Dmel\CG11771, LD37516p in Drosophila melanogaster

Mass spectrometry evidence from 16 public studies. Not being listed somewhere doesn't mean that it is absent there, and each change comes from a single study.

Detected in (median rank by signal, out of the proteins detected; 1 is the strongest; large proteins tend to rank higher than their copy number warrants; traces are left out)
  flight muscle  #370 of 2200 (1 study)
  embryo  #570 of 1600 (1 study)
  head  #1300 of 5300 (3 studies, 1200 to 1300)
  testis  #1400 of 5700 (1 study)
  S2R+ cells  #1200 of 4200 (1 study)
  midgut  #720 of 1400 (3 studies, 440 to 1000)
  whole body  #1300 of 4300 (2 studies, 1200 to 1300)
  larva  #1500 of 5100 (2 studies, 1300 to 1600)
  prepupa  #1800 of 6900 (1 study)

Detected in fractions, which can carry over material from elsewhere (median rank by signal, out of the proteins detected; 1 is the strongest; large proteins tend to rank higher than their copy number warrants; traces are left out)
  L2-4 cells, membranes  #1200 of 3900 (1 study)

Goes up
  POLγ exonuclease-deficient mtDNA mutator vs tamas wild-type control — fat body of third instar Drosophila melanogaster larvae — 1.7x (n=4)
  P. entomophila infection (6 h) vs uninfected — dissected guts of adult male Drosophila melanogaster — 1.6x (n=5)
  P. entomophila infection (16 h) vs uninfected — dissected guts of adult male Drosophila melanogaster — 1.5x (n=5)
  P. entomophila infection (16 h) vs uninfected — dissected guts of adult female Drosophila melanogaster — 1.7x (n=5)

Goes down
  salm knockdown vs wild type — indirect flight muscles of adult Drosophila melanogaster — 2.2x (n=2)

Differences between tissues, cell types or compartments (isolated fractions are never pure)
  jump muscle vs flight muscle — Drosophila melanogaster — 4.1x lower (n=2)